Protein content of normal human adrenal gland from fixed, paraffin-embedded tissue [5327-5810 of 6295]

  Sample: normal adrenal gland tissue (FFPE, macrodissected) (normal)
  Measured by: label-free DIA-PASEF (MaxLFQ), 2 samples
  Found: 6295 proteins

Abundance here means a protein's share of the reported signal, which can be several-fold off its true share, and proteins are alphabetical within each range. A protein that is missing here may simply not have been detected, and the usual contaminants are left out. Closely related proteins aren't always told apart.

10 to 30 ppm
AAR2 (Protein AAR2 homolog); ABCA3 (Phospholipid-transporting ATPase ABCA3); ABI3 (ABI gene family member 3); ABLIM2 (Actin-binding LIM protein 2); ACSM2B (Acyl-coenzyme A synthetase ACSM2B, mitochondrial); ADAM17 (Disintegrin and metalloproteinase domain-containing protein 17); ADAM22 (Disintegrin and metalloproteinase domain-containing protein 22); ADARB1 (Double-stranded RNA-specific editase 1); AFAP1 (Actin filament-associated protein 1); AGPAT2 (1-acyl-sn-glycerol-3-phosphate acyltransferase beta); AKAP8 (A-kinase anchor protein 8); AKT1S1 (Proline-rich AKT1 substrate 1); AKTIP (AKT-interacting protein); ANAPC2 (Anaphase-promoting complex subunit 2); ANGPTL6 (Angiopoietin-related protein 6); ANKRD13A (Ankyrin repeat domain-containing protein 13A).
ANKZF1 (tRNA endonuclease ANKZF1); ANO10 (Anoctamin-10); AP5Z1 (AP-5 complex subunit zeta-1); APBB1IP (Amyloid beta A4 precursor protein-binding family B member 1-interacting protein); APOBR (Apolipoprotein B receptor); APTX (Aprataxin); ARHGAP25 (Rho GTPase-activating protein 25); ARHGEF10 (Rho guanine nucleotide exchange factor 10); ARMC6 (Armadillo repeat-containing protein 6); ASAP3 (Arf-GAP with SH3 domain, ANK repeat and PH domain-containing protein 3); ASDURF (ASNSD1 upstream open reading frame protein); ATG2B (Autophagy-related protein 2 homolog B); ATG5 (Autophagy protein 5); ATP11C (Phospholipid-transporting ATPase IG); ATP6V0A2 (V-type proton ATPase 116 kDa subunit a 2); ATP9A (Probable phospholipid-transporting ATPase IIA).
AVEN (Cell death regulator Aven); BACC1 (BPTF-associated chromatin complex component 1); BAG5 (BAG family molecular chaperone regulator 5); BAIAP2 (BAR/IMD domain-containing adapter protein 2); BAIAP2L1 (BAR/IMD domain-containing adapter protein 2-like 1); BBS4 (BBSome complex member BBS4); BCAS2 (Pre-mRNA-splicing factor SPF27); BIN2 (Bridging integrator 2); BLOC1S3 (Biogenesis of lysosome-related organelles complex 1 subunit 3); BNIP2 (BCL2/adenovirus E1B 19 kDa protein-interacting protein 2); BNIP3 (BCL2/adenovirus E1B 19 kDa protein-interacting protein 3); BNIP3L (BCL2/adenovirus E1B 19 kDa protein-interacting protein 3-like); BOD1L1 (Biorientation of chromosomes in cell division protein 1-like 1); BRD2 (Bromodomain-containing protein 2); BRMS1L (Breast cancer metastasis-suppressor 1-like protein); BUD23 (18S rRNA (guanine-N(7))-methyltransferase).
C1orf174 (UPF0688 protein C1orf174); C2orf49 (Ashwin); C4orf33 (UPF0462 protein C4orf33); CACTIN (Splicing factor Cactin); CANT1 (Soluble calcium-activated nucleotidase 1); CBR3 (Carbonyl reductase [NADPH] 3); CBX5 (Chromobox protein homolog 5); CCDC185 (Coiled-coil domain-containing protein 185); CCDC85C (Coiled-coil domain-containing protein 85C); CCDC9B (Coiled-coil domain-containing protein 9B); CCPG1 (Cell cycle progression protein 1); CDH11 (Cadherin-11); CDK12 (Cyclin-dependent kinase 12); CDK18 (Cyclin-dependent kinase 18); CDK7 (Cyclin-dependent kinase 7); CDK9 (Cyclin-dependent kinase 9).
CDKAL1 (Threonylcarbamoyladenosine tRNA methylthiotransferase); CDKN2AIP (CDKN2A-interacting protein); CEBPB (CCAAT/enhancer-binding protein beta); CENPB (Major centromere autoantigen B); CERS6 (Ceramide synthase 6); CFDP1 (Craniofacial development protein 1); CFHR5 (Complement factor H-related protein 5); CFP (Properdin); CGGBP1 (CGG triplet repeat-binding protein 1); CHDH (Choline dehydrogenase, mitochondrial); CIAO2A (Cytosolic iron-sulfur assembly component 2A); CINP (Cyclin-dependent kinase 2-interacting protein); CLDN1 (Claudin-1); CLEC16A (Protein CLEC16A); CLN3 (Battenin); CNNM2 (Metal transporter CNNM2).
CNOT2 (CCR4-NOT transcription complex subunit 2); CNOT7 (CCR4-NOT transcription complex subunit 7); COA5 (Cytochrome c oxidase assembly factor 5); COG7 (Conserved oligomeric Golgi complex subunit 7); COG8 (Conserved oligomeric Golgi complex subunit 8); COMMD2 (COMM domain-containing protein 2); COPS7B (COP9 signalosome complex subunit 7b); COQ8B (Atypical kinase COQ8B, mitochondrial); CPD (Carboxypeptidase D); CPLX2 (Complexin-2); CPNE2 (Copine-2); CRBN (Protein cereblon); CRELD1 (Protein disulfide isomerase CRELD1); CRTC3 (CREB-regulated transcription coactivator 3); CSF1R (Macrophage colony-stimulating factor 1 receptor); CSNK2B (Casein kinase II subunit beta).
CSTF2T (Cleavage stimulation factor subunit 2 tau variant); CUTC (Copper homeostasis protein cutC homolog); CWC22 (Pre-mRNA-splicing factor CWC22 homolog); CYP19A1 (Aromatase); CYP3A5 (Cytochrome P450 3A5); CYTH4 (Cytohesin-4); DCLK1 (Serine/threonine-protein kinase DCLK1); DCP1B (mRNA-decapping enzyme 1B); DCUN1D4 (DCN1-like protein 4); DCUN1D5 (DCN1-like protein 5); DDX59 (Probable ATP-dependent RNA helicase DDX59); DEGS1 (Sphingolipid delta(4)-desaturase DES1); DENND6A (Protein DENND6A); DGKQ (Diacylglycerol kinase theta); DHRS11 (Dehydrogenase/reductase SDR family member 11); DHX8 (ATP-dependent RNA helicase DHX8).
DKK3 (Dickkopf-related protein 3); DMXL2 (DmX-like protein 2); DNAH6 (Dynein axonemal heavy chain 6); DNAJA4 (DnaJ homolog subfamily A member 4); DNAJB2 (DnaJ homolog subfamily B member 2); DNAJB6 (DnaJ homolog subfamily B member 6); DNAJC2 (DnaJ homolog subfamily C member 2); DOK3 (Docking protein 3); DPEP1 (Dipeptidase 1); DSN1 (Kinetochore-associated protein DSN1 homolog); DTX3L (E3 ubiquitin-protein ligase DTX3L); DUS2 (tRNA-dihydrouridine(20) synthase [NAD(P)+]-like); DUS3L (tRNA-dihydrouridine(47) synthase [NAD(P)(+)]-like); DVL2 (Segment polarity protein dishevelled homolog DVL-2); DVL3 (Segment polarity protein dishevelled homolog DVL-3); EBNA1BP2 (Probable rRNA-processing protein EBP2).
EFNB1 (Ephrin-B1); EHBP1 (EH domain-binding protein 1); EHMT1 (Histone-lysine N-methyltransferase EHMT1); ELOVL5 (Very long chain fatty acid elongase 5); ELP5 (Elongator complex protein 5); EP400 (E1A-binding protein p400); EPB41L4B (Band 4.1-like protein 4B); EXOSC5 (Exosome complex component RRP46); EXOSC9 (Exosome complex component RRP45); EXTL2 (Exostosin-like 2); FADD (FAS-associated death domain protein); FAM136A (Protein FAM136A); FAM83H (Protein FAM83H); FAM98C (Protein FAM98C); FBXL15 (F-box/LRR-repeat protein 15); FBXO38 (F-box only protein 38).
FBXW8 (F-box/WD repeat-containing protein 8); FCGBP (IgGFc-binding protein); FCGR1A (High affinity immunoglobulin gamma Fc receptor I); FES (Tyrosine-protein kinase Fes/Fps); FGGY (FGGY carbohydrate kinase domain-containing protein); FHIP2A (FHF complex subunit HOOK interacting protein 2A); FMOD (Fibromodulin); FNDC3A (Fibronectin type-III domain-containing protein 3A); FNDC3B (Fibronectin type III domain-containing protein 3B); FSTL1 (Follistatin-related protein 1); GBP4 (Guanylate-binding protein 4); GCFC2 (Intron Large complex component GCFC2); GCSH (Glycine cleavage system H protein, mitochondrial); GDPGP1 (GDP-D-glucose phosphorylase 1); GEMIN4 (Gem-associated protein 4); GIMAP5 (GTPase IMAP family member 5).
GLMP (Glycosylated lysosomal membrane protein); GNA12 (Guanine nucleotide-binding protein subunit alpha-12); GNB4 (Guanine nucleotide-binding protein subunit beta-4); GNB5 (Guanine nucleotide-binding protein subunit beta-5); GNG2 (Guanine nucleotide-binding protein G(I)/G(S)/G(O) subunit gamma-2); GNL3 (Guanine nucleotide-binding protein-like 3); GOLGA1 (Golgin subfamily A member 1); GPALPP1 (GPALPP motifs-containing protein 1); GPSM1 (G-protein-signaling modulator 1); GRB10 (Growth factor receptor-bound protein 10); GSDME (Gasdermin-E); GSTA2 (Glutathione S-transferase A2); GTF2F1 (General transcription factor IIF subunit 1); GTPBP10 (GTP-binding protein 10); HABP4 (Intracellular hyaluronan-binding protein 4); HACL1 (2-hydroxyacyl-CoA lyase 1).
HCFC2 (Host cell factor 2); HECA (Headcase protein homolog); HERC1 (Probable E3 ubiquitin-protein ligase HERC1); HIKESHI (Protein Hikeshi); HIRIP3 (HIRA-interacting protein 3); HKDC1 (Hexokinase HKDC1); HMG20A (High mobility group protein 20A); HMGN2 (Non-histone chromosomal protein HMG-17); HPGD (15-hydroxyprostaglandin dehydrogenase [NAD(+)]); HPGDS (Hematopoietic prostaglandin D synthase); HPS6 (BLOC-2 complex member HPS6); IFT56 (Intraflagellar transport protein 56); IGKV1-17 (Immunoglobulin kappa variable 1-17); IGSF8 (Immunoglobulin superfamily member 8); INTS12 (Integrator complex subunit 12); INTS7 (Integrator complex subunit 7).
IPO11 (Importin-11); IPO8 (Importin-8); IRAK1 (Interleukin-1 receptor-associated kinase 1); IRF9 (Interferon regulatory factor 9); ITPK1 (Inositol-tetrakisphosphate 1-kinase); JAKMIP3 (Janus kinase and microtubule-interacting protein 3); JMJD6 (Bifunctional arginine demethylase and lysyl-hydroxylase JMJD6); KAT8 (Histone acetyltransferase KAT8); KCTD10 (BTB/POZ domain-containing adapter for CUL3-mediated RhoA degradation protein 3); KIF13A (Kinesin-like protein KIF13A); KLF13 (Krueppel-like factor 13); KPNA2 (Importin subunit alpha-1); LCP2 (Lymphocyte cytosolic protein 2); LIMD1 (LIM domain-containing protein 1); LIMS3/LIMS4 (LIM and senescent cell antigen-like-containing domain protein 3); LMBR1 (Limb region 1 protein homolog).
LMBRD2 (G-protein coupled receptor-associated protein LMBRD2); LPIN2 (Phosphatidate phosphatase LPIN2); LRRC32 (Transforming growth factor beta activator LRRC32); LYAR (Cell growth-regulating nucleolar protein); LYRM7 (Complex III assembly factor LYRM7); LZIC (Protein LZIC); MAP3K2 (Mitogen-activated protein kinase kinase kinase 2); MAP3K7 (Mitogen-activated protein kinase kinase kinase 7); MAST4 (Microtubule-associated serine/threonine-protein kinase 4); MBD3 (Methyl-CpG-binding domain protein 3); MCM3 (DNA replication licensing factor MCM3); MCM3AP (Germinal-center associated nuclear protein); MCM7 (DNA replication licensing factor MCM7); MCRIP2 (MAPK regulated corepressor interacting protein 2); MDC1 (Mediator of DNA damage checkpoint protein 1); MDK (Midkine).
ME3 (NADP-dependent malic enzyme, mitochondrial); MEF2D (Myocyte-specific enhancer factor 2D); MGAT2 (Alpha-1,6-mannosyl-glycoprotein 2-beta-N-acetylglucosaminyltransferase); MGRN1 (E3 ubiquitin-protein ligase MGRN1); MIB1 (E3 ubiquitin-protein ligase MIB1); MICAL2 ([F-actin]-monooxygenase MICAL2); MIER1 (Mesoderm induction early response protein 1); MMP9 (Matrix metalloproteinase-9); MMRN1 (Multimerin-1); MMTAG2 (Multiple myeloma tumor-associated protein 2); MOB2 (MOB kinase activator 2); MPHOSPH8 (M-phase phosphoprotein 8); MRI1 (Methylthioribose-1-phosphate isomerase); MRPL30 (Large ribosomal subunit protein uL30m); MST1 (Hepatocyte growth factor-like protein); MTG1 (Mitochondrial ribosome-associated GTPase 1).
MTG2 (Mitochondrial ribosome-associated GTPase 2); MTHFR (Methylenetetrahydrofolate reductase (NADPH)); MTMR1 (Phosphatidylinositol-3-phosphate phosphatase MTMR1); MTSS1 (Protein MTSS 1); MXRA5 (Matrix-remodeling-associated protein 5); NAA30 (N-alpha-acetyltransferase 30); NBEAL1 (Neurobeachin-like protein 1); NDC1 (Nucleoporin NDC1); NDN (Necdin); NDUFAF3 (NADH dehydrogenase [ubiquinone] 1 alpha subcomplex assembly factor 3); NDUFAF7 (Protein arginine methyltransferase NDUFAF7, mitochondrial); NECAP1 (Adaptin ear-binding coat-associated protein 1); NECTIN2 (Nectin-2); NFATC2 (Nuclear factor of activated T-cells, cytoplasmic 2); NGRN (Neugrin); NIP7 (60S ribosome subunit biogenesis protein NIP7 homolog).
NKAP (NF-kappa-B-activating protein); NLE1 (Notchless protein homolog 1); NOL10 (Nucleolar protein 10); NR3C1 (Glucocorticoid receptor); NRF1 (Nuclear respiratory factor 1); NSL1 (Kinetochore-associated protein NSL1 homolog); NT5C3B (7-methylguanosine phosphate-specific 5'-nucleotidase); NUBP1 (Cytosolic Fe-S cluster assembly factor NUBP1); NUBP2 (Cytosolic Fe-S cluster assembly factor NUBP2); OAS1 (2'-5'-oligoadenylate synthase 1); OAS2 (2'-5'-oligoadenylate synthase 2); ORC4 (Origin recognition complex subunit 4); OTULINL (Inactive ubiquitin thioesterase OTULINL); P2RY12 (P2Y purinoceptor 12); PACSIN1 (Protein kinase C and casein kinase substrate in neurons protein 1); PAK1 (Serine/threonine-protein kinase PAK 1).
PALS1 (Protein PALS1); PAN2 (PAN2-PAN3 deadenylation complex catalytic subunit PAN2); PANK2 (Pantothenate kinase 2, mitochondrial); PARP16 (Protein mono-ADP-ribosyltransferase PARP16); PATL1 (Protein PAT1 homolog 1); PCDH9 (Protocadherin-9); PCIF1 (mRNA (2'-O-methyladenosine-N(6)-)-methyltransferase); PCNA (Proliferating cell nuclear antigen); PCSK7 (Proprotein convertase subtilisin/kexin type 7); PDCL3 (Phosducin-like protein 3); PEAK1 (Inactive tyrosine-protein kinase PEAK1); PEDS1 (Plasmanylethanolamine desaturase 1); PEX1 (Peroxisomal ATPase PEX1); PEX19 (Peroxisomal biogenesis factor 19); PFKFB3 (6-phosphofructo-2-kinase/fructose-2,6-bisphosphatase 3); PHACTR2 (Phosphatase and actin regulator 2).
PHAF1 (Phagosome assembly factor 1); PHF14 (PHD finger protein 14); PHIP (PH-interacting protein); PHLDB1 (Pleckstrin homology-like domain family B member 1); PHLDB2 (Pleckstrin homology-like domain family B member 2); PIKFYVE (1-phosphatidylinositol 3-phosphate 5-kinase); PKD2 (Polycystin-2); PKP2 (Plakophilin-2); PLA2G15 (Lysosomal phospholipase A and acyltransferase); PLBD1 (Phospholipase B-like 1); PLEKHA1 (Pleckstrin homology domain-containing family A member 1); PLXNB3 (Plexin-B3); PNPLA7 (Patatin-like phospholipase domain-containing protein 7); POLG2 (DNA polymerase subunit gamma-2); POLR1B (DNA-directed RNA polymerase I subunit RPA2); POLR1E (DNA-directed RNA polymerase I subunit RPA49).
POLR3F (DNA-directed RNA polymerase III subunit RPC6); POLRMT (DNA-directed RNA polymerase, mitochondrial); POMGNT1 (Protein O-linked-mannose beta-1,2-N-acetylglucosaminyltransferase 1); PPIL2 (RING-type E3 ubiquitin-protein ligase PPIL2); PPIL4 (Peptidyl-prolyl cis-trans isomerase-like 4); PPP1R10 (Serine/threonine-protein phosphatase 1 regulatory subunit 10); PPP1R13B (Apoptosis-stimulating of p53 protein 1); PPP1R3D (Protein phosphatase 1 regulatory subunit 3D); PPP1R3G (Protein phosphatase 1 regulatory subunit 3G); PPP4R1 (Serine/threonine-protein phosphatase 4 regulatory subunit 1); PROC (Vitamin K-dependent protein C); PRPF38A (Pre-mRNA-splicing factor 38A); PRPF39 (Pre-mRNA-processing factor 39); PRX (Periaxin); PSME3IP1 (PSME3-interacting protein); PSTPIP2 (Proline-serine-threonine phosphatase-interacting protein 2).
PUDP (Pseudouridine-5'-phosphatase); PUS7 (Pseudouridylate synthase 7 homolog); R3HCC1 (R3H and coiled-coil domain-containing protein 1); RAB11FIP5 (Rab11 family-interacting protein 5); RAD17 (Cell cycle checkpoint protein RAD17); RAI1 (Retinoic acid-induced protein 1); RAPGEF1 (Rap guanine nucleotide exchange factor 1); RAPGEF2 (Rap guanine nucleotide exchange factor 2); RASAL3 (RAS protein activator like-3); RBM19 (Probable RNA-binding protein 19); RBM33 (RNA-binding protein 33); RBM6 (RNA-binding protein 6); RBPJ (Recombining binding protein suppressor of hairless); RDH12 (Retinol dehydrogenase 12); REL (Proto-oncogene c-Rel); RETREG2 (Reticulophagy regulator 2).
RFC1 (Replication factor C subunit 1); RFC2 (Replication factor C subunit 2); RILPL1 (RILP-like protein 1); RIPOR1 (Rho family-interacting cell polarization regulator 1); RNF123 (E3 ubiquitin-protein ligase RNF123); RNF167 (E3 ubiquitin-protein ligase RNF167); ROR2 (Tyrosine-protein kinase transmembrane receptor ROR2); RPA2 (Replication protein A 32 kDa subunit); RPAP1 (RNA polymerase II-associated protein 1); RPGRIP1L (Protein fantom); RPP25L (Ribonuclease P protein subunit p25-like protein); RPP40 (Ribonuclease P protein subunit p40); RPRD2 (Regulation of nuclear pre-mRNA domain-containing protein 2); RPUSD4 (Pseudouridylate synthase RPUSD4, mitochondrial); RTBDN (Retbindin); RXRA (Retinoic acid receptor RXR-alpha).
SAP30L (Histone deacetylase complex subunit SAP30L); SCD (Stearoyl-CoA desaturase); SCYL3 (Protein-associating with the carboxyl-terminal domain of ezrin); SEMA6A (Semaphorin-6A); SEPTIN5 (Septin-5); SERINC1 (Serine incorporator 1); SERPINI1 (Neuroserpin); SETMAR (Histone-lysine N-methyltransferase SETMAR); SFRP1 (Secreted frizzled-related protein 1); SH2D4A (SH2 domain-containing protein 4A); SHANK3 (SH3 and multiple ankyrin repeat domains protein 3); SIPA1L1 (Signal-induced proliferation-associated 1-like protein 1); SLC25A29 (Mitochondrial basic amino acids transporter); SLC26A11 (Sodium-independent sulfate anion transporter); SLC31A1 (High affinity copper uptake protein 1); SLC39A10 (Zinc transporter ZIP10).
SLC39A7 (Zinc transporter SLC39A7); SLC41A3 (Solute carrier family 41 member 3); SLC7A14 (Solute carrier family 7 member 14); SLFN13 (Schlafen family member 13); SMAD1/SMAD5 (Mothers against decapentaplegic homolog 1); SMARCA1 (SWI/SNF-related matrix-associated actin-dependent regulator of chromatin subfamily A member 1); SMCR8 (Guanine nucleotide exchange protein SMCR8); SNAP25 (Synaptosomal-associated protein 25); SNED1 (Sushi, nidogen and EGF-like domain-containing protein 1); SNX15 (Sorting nexin-15); SNX21 (Sorting nexin-21); SNX7 (Sorting nexin-7); SOS1 (Son of sevenless homolog 1); SOWAHC (Ankyrin repeat domain-containing protein SOWAHC); SPAST (Spastin); SPCS3 (Signal peptidase complex subunit 3).
SPECC1 (Cytospin-B); SPOCK1 (Testican-1); SREK1 (Splicing regulatory glutamine/lysine-rich protein 1); SRR (Serine racemase); STARD3NL (STARD3 N-terminal-like protein); STK39 (STE20/SPS1-related proline-alanine-rich protein kinase); STX6 (Syntaxin-6); SUMO3 (Small ubiquitin-related modifier 3); SYBU (Syntabulin); TAPBPL (Tapasin-related protein); TBC1D22B (TBC1 domain family member 22B); TFIP11 (Tuftelin-interacting protein 11); THEM4 (Acyl-coenzyme A thioesterase THEM4); THTPA (Thiamine-triphosphatase); TIMM17A (Mitochondrial import inner membrane translocase subunit Tim17-A); TIMM9 (Mitochondrial import inner membrane translocase subunit Tim9).
TLE2 (Transducin-like enhancer protein 2); TM7SF3 (Transmembrane 7 superfamily member 3); TMEM128 (Transmembrane protein 128); TMPPE (Transmembrane protein with metallophosphoesterase domain); TNFAIP8 (Tumor necrosis factor alpha-induced protein 8); TNFAIP8L2 (Tumor necrosis factor alpha-induced protein 8-like protein 2); TOGARAM1 (TOG array regulator of axonemal microtubules protein 1); TOM1L1 (TOM1-like protein 1); TOX4 (TOX high mobility group box family member 4); TPRG1L (Tumor protein p63-regulated gene 1-like protein); TPRKB (EKC/KEOPS complex subunit TPRKB); TPST1 (Protein-tyrosine sulfotransferase 1); TRAFD1 (TRAF-type zinc finger domain-containing protein 1); TRAPPC2/TRAPPC2B (Trafficking protein particle complex subunit 2); TRAPPC5 (Trafficking protein particle complex subunit 5); TRIP4 (Activating signal cointegrator 1).
TRMT2A (tRNA (uracil-5-)-methyltransferase homolog A); TRMT61B (tRNA (adenine(58)-N(1))-methyltransferase, mitochondrial); TSC22D2 (TSC22 domain family protein 2); TSEN34 (tRNA-splicing endonuclease subunit Sen34); TUBGCP4 (Gamma-tubulin complex component 4); UBAC2 (Ubiquitin-associated domain-containing protein 2); UBR5 (E3 ubiquitin-protein ligase UBR5); UBTD2 (Ubiquitin domain-containing protein 2); UCK1 (Uridine-cytidine kinase 1); UNC13D (Protein unc-13 homolog D); URI1 (Unconventional prefoldin RPB5 interactor 1); USP4 (Ubiquitin carboxyl-terminal hydrolase 4); USP40 (Ubiquitin carboxyl-terminal hydrolase 40); USP46 (Ubiquitin carboxyl-terminal hydrolase 46); USP9Y (Ubiquitin carboxyl-terminal hydrolase 9Y); UTP11 (Probable U3 small nucleolar RNA-associated protein 11).
UTP14A (U3 small nucleolar RNA-associated protein 14 homolog A); UTP4 (U3 small nucleolar RNA-associated protein 4 homolog); VASN (Vasorin); VEZF1 (Vascular endothelial zinc finger 1); VMAC (Vimentin-type intermediate filament-associated coiled-coil protein); WDR3 (WD repeat-containing protein 3); WDR4 (tRNA (guanine-N(7)-)-methyltransferase non-catalytic subunit WDR4); WDR43 (WD repeat-containing protein 43); WDR6 (tRNA (34-2'-O)-methyltransferase regulator WDR6); WIPF1 (WAS/WASL-interacting protein family member 1); XPC (DNA repair protein complementing XP-C cells); YIF1A (Protein YIF1A); ZBTB4 (Zinc finger and BTB domain-containing protein 4); ZBTB47 (Zinc finger and BTB domain-containing protein 47); ZC2HC1A (Zinc finger C2HC domain-containing protein 1A); ZC3H11A (Zinc finger CCCH domain-containing protein 11A).
ZEB2 (Zinc finger E-box-binding homeobox 2); ZFP91 (E3 ubiquitin-protein ligase ZFP91); ZFYVE16 (Zinc finger FYVE domain-containing protein 16); ZFYVE19 (Abscission/NoCut checkpoint regulator); ZHX3 (Zinc fingers and homeoboxes protein 3); ZNF358 (Zinc finger protein 358); ZNF451 (E3 SUMO-protein ligase ZNF451); ZNF490 (Zinc finger protein 490); ZNF574 (Zinc finger protein 574); ZNF629 (Zinc finger protein 629).

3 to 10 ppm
ABT1 (Activator of basal transcription 1); CCN5 (CCN family member 5); CDC23 (Cell division cycle protein 23 homolog); CNTFR (Ciliary neurotrophic factor receptor subunit alpha); CREB1 (Cyclic AMP-responsive element-binding protein 1); CWC27 (Spliceosome-associated protein CWC27 homolog); ELAPOR1 (Endosome/lysosome-associated apoptosis and autophagy regulator 1); GALNT10 (Polypeptide N-acetylgalactosaminyltransferase 10); GOLPH3 (Golgi phosphoprotein 3); GPLD1 (Phosphatidylinositol-glycan-specific phospholipase D); GPT (Alanine aminotransferase 1); GZF1 (GDNF-inducible zinc finger protein 1); IGHV3-43D (Immunoglobulin heavy variable 3-43D).
INTS6 (Integrator complex subunit 6); KDM2A (Lysine-specific demethylase 2A); KPTN (KICSTOR complex protein kaptin); LDB1 (LIM domain-binding protein 1); MZT2B (Mitotic-spindle organizing protein 2B); RICTOR (Rapamycin-insensitive companion of mTOR); RPAP2 (Putative RNA polymerase II subunit B1 CTD phosphatase RPAP2); RPP38 (Ribonuclease P protein subunit p38); SDC2 (Syndecan-2); SEC14L1 (SEC14-like protein 1); SORT1 (Sortilin); STRBP (Spermatid perinuclear RNA-binding protein); TXNIP (Thioredoxin-interacting protein).